Title: Proteome of human iPSC-derived hepatocyte-like cells, pooled across control, etoposide and RCM-1 treatments [1-271 of 4890]

Hepatocyte-like cells were differentiated from human induced pluripotent stem cells and analysed by label-free mass spectrometry. Some cultures were left untreated. Others received a subtoxic dose of etoposide, a topoisomerase II inhibitor, or RCM-1, an inhibitor of the cell-cycle transcription factor FOXM1. This page pools all of these conditions to show what such cells generally contain.

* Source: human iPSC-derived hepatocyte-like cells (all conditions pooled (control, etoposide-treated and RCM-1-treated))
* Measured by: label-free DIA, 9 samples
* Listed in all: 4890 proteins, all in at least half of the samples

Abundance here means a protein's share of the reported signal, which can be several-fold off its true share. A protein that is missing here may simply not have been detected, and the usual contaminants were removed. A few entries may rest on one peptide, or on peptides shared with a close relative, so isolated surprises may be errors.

gene	name	abundance (ppm)	found in
ACTB/ACTG1	Actin, cytoplasmic 1	32000	9/9
H4C1	Histone H4	23000	9/9
H2AC21	Histone H2A type 2-B	20000	9/9
KRT8	Keratin, type II cytoskeletal 8	18000	9/9
H3-7	Histone H3-7	18000	9/9
H2AC1	Histone H2A type 1-A	16000	8/9
KRT19	Keratin, type I cytoskeletal 19	13000	9/9
KRT18	Keratin, type I cytoskeletal 18	9800	9/9
GAPDH	Glyceraldehyde-3-phosphate dehydrogenase	8700	9/9
EEF1A2	Elongation factor 1-alpha 2	7900	9/9
HSPA5	Endoplasmic reticulum chaperone BiP	7600	9/9
VIM	Vimentin	7000	9/9
P4HB	Protein disulfide-isomerase	6700	9/9
HSP90B1	Endoplasmin	6700	9/9
TUBA1C	Tubulin alpha-1C chain	6400	9/9
H2BC12/H2BC5/H2BC4/…	Histone H2B type 1-K	5700	9/9
CKB	Creatine kinase B-type	5700	9/9
H2AC11/H2AC7/H2AC12/…	Histone H2A type 1	5600	9/9
ANXA2	Annexin A2	5200	9/9
PDIA3	Protein disulfide-isomerase A3	5000	9/9
SERPINH1	Serpin H1	4900	9/9
PPIB	Peptidyl-prolyl cis-trans isomerase B	4900	9/9
RPS27A	Ubiquitin-ribosomal protein eS31 fusion protein	4800	9/9
PRDX1	Peroxiredoxin-1	4600	9/9
PRDX2	Peroxiredoxin-2	4500	9/9
TUBA4A	Tubulin alpha-4A chain	4200	9/9
H3-3A	Histone H3.3	4200	9/9
ENO1	Alpha-enolase	4200	9/9
ANXA5	Annexin A5	4100	9/9
SLC2A1	Solute carrier family 2, facilitated glucose transporter member 1	4000	9/9
EEF1A1	Elongation factor 1-alpha 1	4000	9/9
HNRNPA3	Heterogeneous nuclear ribonucleoprotein A3	3800	9/9
YWHAE	14-3-3 protein epsilon	3700	9/9
TPM4	Tropomyosin alpha-4 chain	3700	9/9
HSP90AA1	Heat shock protein HSP 90-alpha	3700	9/9
TUBB6	Tubulin beta-6 chain	3600	9/9
YWHAZ	14-3-3 protein zeta/delta	3600	9/9
TPM1	Tropomyosin alpha-1 chain	3600	9/9
AFP	Alpha-fetoprotein	3600	9/9
TUBB3	Tubulin beta-3 chain	3400	9/9
MYH9	Myosin-9	3300	9/9
PDIA6	Protein disulfide-isomerase A6	3300	9/9
LAMP1	Lysosome-associated membrane glycoprotein 1	3200	9/9
DPP4	Dipeptidyl peptidase 4	3200	9/9
MYADM	Myeloid-associated differentiation marker	3000	9/9
PPIA	Peptidyl-prolyl cis-trans isomerase A	2900	9/9
TUBB	Tubulin beta chain	2900	9/9
LDHA	L-lactate dehydrogenase A chain	2800	9/9
LDHB	L-lactate dehydrogenase B chain	2800	9/9
HSPA8	Heat shock cognate 71 kDa protein	2800	9/9
CTSD	Cathepsin D	2700	9/9
PRDX3	Thioredoxin-dependent peroxide reductase, mitochondrial	2700	9/9
TUBAL3	Tubulin alpha chain-like 3	2700	9/9
SLC2A3	Solute carrier family 2, facilitated glucose transporter member 3	2600	9/9
SLC25A3	Solute carrier family 25 member 3	2600	9/9
HSPD1	60 kDa heat shock protein, mitochondrial	2600	9/9
CD63	CD63 antigen	2500	9/9
FN1	Fibronectin	2500	9/9
GSTP1	Glutathione S-transferase P	2400	9/9
RTN4	Reticulon-4	2300	9/9
EZR	Ezrin	2300	9/9
PGK1	Phosphoglycerate kinase 1	2200	9/9
ATP5F1A	ATP synthase F(1) complex subunit alpha, mitochondrial	2200	9/9
HSP90AB1	Heat shock protein HSP 90-beta	2100	9/9
HSPE1	10 kDa heat shock protein, mitochondrial	2100	9/9
VDAC1	Non-selective voltage-gated ion channel VDAC1	2100	9/9
PFN1	Profilin-1	2100	9/9
PDIA4	Protein disulfide-isomerase A4	2000	9/9
CFL1	Cofilin-1	2000	9/9
TPI1	Triosephosphate isomerase	2000	9/9
PKM	Pyruvate kinase PKM	2000	9/9
RPS6	Small ribosomal subunit protein eS6	1900	9/9
VDAC2	Non-selective voltage-gated ion channel VDAC2	1900	9/9
MACROH2A2	Core histone macro-H2A.2	1900	9/9
ACTN4	Alpha-actinin-4	1800	9/9
STOM	Stomatin	1800	9/9
HNRNPA2B1	Heterogeneous nuclear ribonucleoproteins A2/B1	1800	9/9
H1-4	Histone H1.4	1800	9/9
S100A10	Protein S100-A10	1700	9/9
ARF4	ADP-ribosylation factor 4	1700	9/9
H2BK1	Histone H2B type 2-K1	1700	9/9
ATP5F1B	ATP synthase F(1) complex subunit beta, mitochondrial	1700	9/9
PRDX6	Peroxiredoxin-6	1700	9/9
SLC25A6	ADP/ATP translocase 3	1700	9/9
TUBB4A	Tubulin beta-4A chain	1700	9/9
H2BC20P/H2BC19P	Putative histone H2B type 2-C	1700	9/9
MYL6	Myosin light polypeptide 6	1700	9/9
FLNB	Filamin-B	1600	9/9
HNRNPA1	Heterogeneous nuclear ribonucleoprotein A1	1600	9/9
CKAP4	Cytoskeleton-associated protein 4	1600	9/9
H1-0	Histone H1.0	1600	9/9
MYL9	Myosin regulatory light polypeptide 9	1600	9/9
CALU	Calumenin	1600	9/9
LMNA	Prelamin-A/C	1500	9/9
NME1	Nucleoside diphosphate kinase A	1500	9/9
ERP29	Endoplasmic reticulum resident protein 29	1500	9/9
RAB10	Ras-related protein Rab-10	1500	9/9
RPS8	Small ribosomal subunit protein eS8	1500	9/9
EEF2	Elongation factor 2	1400	9/9
P4HA1	Prolyl 4-hydroxylase subunit alpha-1	1400	9/9
SLC25A31	ADP/ATP translocase 4	1400	9/9
CLTC	Clathrin heavy chain 1	1400	9/9
CTSB	Cathepsin B	1400	9/9
GNS	N-acetylglucosamine-6-sulfatase	1400	9/9
GLUD1	Glutamate dehydrogenase 1, mitochondrial	1400	9/9
IDH2	Isocitrate dehydrogenase [NADP], mitochondrial	1400	9/9
PRKCSH	Glucosidase 2 subunit beta	1400	9/9
RPS3	Small ribosomal subunit protein uS3	1300	9/9
DPYSL3	Dihydropyrimidinase-related protein 3	1300	9/9
AHNAK	Neuroblast differentiation-associated protein AHNAK	1300	9/9
TPM3	Tropomyosin alpha-3 chain	1300	9/9
HEXB	Beta-hexosaminidase subunit beta	1300	9/9
NPM1	Nucleophosmin	1300	9/9
CROCC	Rootletin	1300	7/9
PGAM1	Phosphoglycerate mutase 1	1300	9/9
HNRNPU	Heterogeneous nuclear ribonucleoprotein U	1300	9/9
SURF4	Surfeit locus protein 4	1300	9/9
MYL12B	Myosin regulatory light chain 12B	1200	9/9
VAT1	Synaptic vesicle membrane protein VAT-1 homolog	1200	9/9
ALB	Albumin	1200	9/9
NME2	Nucleoside diphosphate kinase B	1200	9/9
ALDOA	Fructose-bisphosphate aldolase A	1200	9/9
CALR	Calreticulin	1200	9/9
ANPEP	Aminopeptidase N	1200	9/9
FGB	Fibrinogen beta chain	1200	9/9
SET	Protein SET	1100	9/9
RPS13	Small ribosomal subunit protein uS15	1100	9/9
DDOST	Dolichyl-diphosphooligosaccharide--protein glycosyltransferase 48 kDa subunit	1100	9/9
MDH2	Malate dehydrogenase, mitochondrial	1100	9/9
RCN1	Reticulocalbin-1	1100	9/9
HSPB1	Heat shock protein beta-1	1100	9/9
RPN1	Dolichyl-diphosphooligosaccharide--protein glycosyltransferase subunit 1	1100	9/9
RPS9	Small ribosomal subunit protein uS4	1100	9/9
CANX	Calnexin	1100	9/9
RPS18	Small ribosomal subunit protein uS13	1100	9/9
EIF5A	Eukaryotic translation initiation factor 5A-1	1100	9/9
ANXA6	Annexin A6	1100	9/9
RPLP2	Large ribosomal subunit protein P2	1100	9/9
RPL27	Large ribosomal subunit protein eL27	1100	9/9
FLNA	Filamin-A	1100	9/9
RPL22	Large ribosomal subunit protein eL22	1000	9/9
CYB5R3	NADH-cytochrome b5 reductase 3	1000	9/9
ARF5	ADP-ribosylation factor 5	1000	9/9
EIF4A1	Eukaryotic initiation factor 4A-I	1000	9/9
PCYOX1	Prenylcysteine oxidase 1	1000	9/9
MYH10	Myosin-10	1000	9/9
RAB7A	Ras-related protein Rab-7a	1000	9/9
GANAB	Neutral alpha-glucosidase AB	1000	9/9
CAPZA2	F-actin-capping protein subunit alpha-2	1000	9/9
RPL27A	Large ribosomal subunit protein uL15	1000	9/9
RAC1	Ras-related C3 botulinum toxin substrate 1	1000	9/9
RPS4X	Small ribosomal subunit protein eS4, X isoform	1000	9/9
VTN	Vitronectin	990	9/9
RPS15A	Small ribosomal subunit protein uS8	980	9/9
SSR1	Translocon-associated protein subunit alpha	970	9/9
TMED10	Transmembrane emp24 domain-containing protein 10	970	9/9
RPL14	Large ribosomal subunit protein eL14	970	9/9
ANXA3	Annexin A3	970	9/9
RPS16	Small ribosomal subunit protein uS9	960	9/9
GLB1	Beta-galactosidase	940	9/9
LAMP2	Lysosome-associated membrane glycoprotein 2	930	9/9
RPL10A	Large ribosomal subunit protein uL1	920	9/9
PRDX4	Peroxiredoxin-4	920	9/9
PRDX5	Peroxiredoxin-5, mitochondrial	910	9/9
TMED9	Transmembrane emp24 domain-containing protein 9	910	9/9
H1-6	Histone H1t	910	9/9
CLIC1	Chloride intracellular channel protein 1	900	9/9
DSTN	Destrin	890	9/9
GSTA2	Glutathione S-transferase A2	880	9/9
RPS25	Small ribosomal subunit protein eS25	880	9/9
EEF1G	Elongation factor 1-gamma	880	9/9
SPTAN1	Spectrin alpha chain, non-erythrocytic 1	880	9/9
H2AZ1/H2AZ2	Histone H2A.Z	870	9/9
S100A6	Protein S100-A6	870	9/9
RAN	GTP-binding nuclear protein Ran	860	9/9
TUBB2A	Tubulin beta-2A chain	860	9/9
RPL18	Large ribosomal subunit protein eL18	860	9/9
HSPA9	Stress-70 protein, mitochondrial	860	9/9
SOD2	Superoxide dismutase [Mn], mitochondrial	840	9/9
RAB1A	Ras-related protein Rab-1A	830	9/9
RPL12	Large ribosomal subunit protein uL11	830	9/9
FGG	Fibrinogen gamma chain	830	9/9
TKT	Transketolase	830	9/9
ARPC4	Actin-related protein 2/3 complex subunit 4	820	9/9
AK4	Adenylate kinase 4, mitochondrial	820	9/9
RPL11	Large ribosomal subunit protein uL5	820	9/9
HYOU1	Hypoxia up-regulated protein 1	810	9/9
GGH	Gamma-glutamyl hydrolase	810	9/9
RPL35	Large ribosomal subunit protein uL29	800	9/9
HNRNPC	Heterogeneous nuclear ribonucleoproteins C1/C2	800	9/9
VCP	Transitional endoplasmic reticulum ATPase	800	9/9
RPL18A	Large ribosomal subunit protein eL20	800	9/9
HNRNPK	Heterogeneous nuclear ribonucleoprotein K	800	9/9
H1-5	Histone H1.5	790	9/9
S100A14	Protein S100-A14	790	9/9
RPS7	Small ribosomal subunit protein eS7	790	9/9
TUBB4B	Tubulin beta-4B chain	780	9/9
TAGLN2	Transgelin-2	780	9/9
QPRT	Nicotinate-nucleotide pyrophosphorylase [carboxylating]	780	9/9
RPL15	Large ribosomal subunit protein eL15	780	9/9
PLS3	Plastin-3	770	9/9
HNRNPD	Heterogeneous nuclear ribonucleoprotein D0	770	9/9
TTR	Transthyretin	760	9/9
CYCS	Cytochrome c	760	9/9
ACTR3	Actin-related protein 3	760	9/9
RPL9	Large ribosomal subunit protein uL6	760	9/9
RPL13A	Large ribosomal subunit protein uL13	760	9/9
RPL4	Large ribosomal subunit protein uL4	750	9/9
RPS3A	Small ribosomal subunit protein eS1	740	9/9
RPS2	Small ribosomal subunit protein uS5	740	9/9
RPL31	Large ribosomal subunit protein eL31	730	9/9
RPL6	Large ribosomal subunit protein eL6	730	9/9
SPARC	SPARC	730	9/9
BCAP31	B-cell receptor-associated protein 31	730	9/9
ARF3/ARF1	ADP-ribosylation factor 3	720	9/9
RPS20	Small ribosomal subunit protein uS10	720	9/9
CSTB	Cystatin-B	720	9/9
HSPA1A/HSPA1B	Heat shock 70 kDa protein 1A	720	9/9
ATP1B1	Sodium/potassium-transporting ATPase subunit beta-1	720	9/9
RPS12	Small ribosomal subunit protein eS12	710	9/9
RPL8	Large ribosomal subunit protein uL2	710	9/9
HSPA1L	Heat shock 70 kDa protein 1-like	710	9/9
SLC3A2	Amino acid transporter heavy chain SLC3A2	710	9/9
IDH1	Isocitrate dehydrogenase [NADP] cytoplasmic	710	9/9
ATP1A1	Sodium/potassium-transporting ATPase subunit alpha-1	710	9/9
RPL3	Large ribosomal subunit protein uL3	700	9/9
SLC25A1	Tricarboxylate transport protein, mitochondrial	690	9/9
RPLP0	Large ribosomal subunit protein uL10	690	9/9
MACROH2A1	Core histone macro-H2A.1	690	9/9
GDI2	Rab GDP dissociation inhibitor beta	690	9/9
RPL13	Large ribosomal subunit protein eL13	690	9/9
RPL10	Large ribosomal subunit protein uL16	680	9/9
ANXA1	Annexin A1	680	9/9
TAGLN	Transgelin	680	9/9
FKBP2	Peptidyl-prolyl cis-trans isomerase FKBP2	680	9/9
RPS11	Small ribosomal subunit protein uS17	680	9/9
RRBP1	Ribosome-binding protein 1	670	9/9
PHB2	Prohibitin-2	670	9/9
APOE	Apolipoprotein E	660	9/9
MANF	Mesencephalic astrocyte-derived neurotrophic factor	660	9/9
RAP1A	Ras-related protein Rap-1A	660	9/9
RPS14	Small ribosomal subunit protein uS11	660	9/9
MDH1	Malate dehydrogenase, cytoplasmic	660	9/9
ACAA2	3-ketoacyl-CoA thiolase, mitochondrial	660	9/9
PRCP	Lysosomal Pro-X carboxypeptidase	660	9/9
WARS1	Tryptophan--tRNA ligase, cytoplasmic	660	9/9
RPL21	Large ribosomal subunit protein eL21	650	9/9
TPT1	Translationally-controlled tumor protein	650	9/9
LGALS3	Galectin-3	640	9/9
SPTBN1	Spectrin beta chain, non-erythrocytic 1	640	9/9
PGD	6-phosphogluconate dehydrogenase, decarboxylating	640	9/9
S100A16	Protein S100-A16	630	9/9
RHOA	Transforming protein RhoA	630	9/9
PFKP	ATP-dependent 6-phosphofructokinase, platelet type	630	9/9
RPL7A	Large ribosomal subunit protein eL8	630	9/9
CTSC	Dipeptidyl peptidase 1	630	9/9
IFITM3	Interferon-induced transmembrane protein 3	620	9/9
NCL	Nucleolin	620	9/9
PHB1	Prohibitin 1	620	9/9
TGFBI	Transforming growth factor-beta-induced protein ig-h3	620	9/9
PEBP1	Phosphatidylethanolamine-binding protein 1	620	9/9
TPP1	Tripeptidyl-peptidase 1	620	9/9
UGP2	UTP--glucose-1-phosphate uridylyltransferase	620	9/9
PKP2	Plakophilin-2	610	9/9
RAB11B	Ras-related protein Rab-11B	610	9/9
IGF2BP1	Insulin-like growth factor 2 mRNA-binding protein 1	610	9/9
GNAS	Guanine nucleotide-binding protein G(s) subunit alpha isoforms XLas	610	9/9
RPL24	Large ribosomal subunit protein eL24	610	9/9
HSD17B4	Peroxisomal multifunctional enzyme type 2	610	9/9
COL1A1	Collagen alpha-1(I) chain	600	9/9
ACTN1	Alpha-actinin-1	600	9/9

Cytoplasmic actin, core histones and the simple-epithelial keratins 8, 18 and 19 rank near the top, alongside ER chaperones and disulfide isomerases such as BiP, endoplasmin and P4HB, which fits a secretory epithelial cell. Alpha-fetoprotein among the abundant proteins reflects the fetal-like character typical of iPSC-derived hepatocytes. Skeletal-muscle actin, vimentin and keratin 19 all rank above alpha-fetoprotein, and tubulin beta-3 is also prominent, so the cultures are not pure, fully mature hepatocytes. Values are shares of total signal, and the replicates are repeats from only a few cell lines, not independent individuals.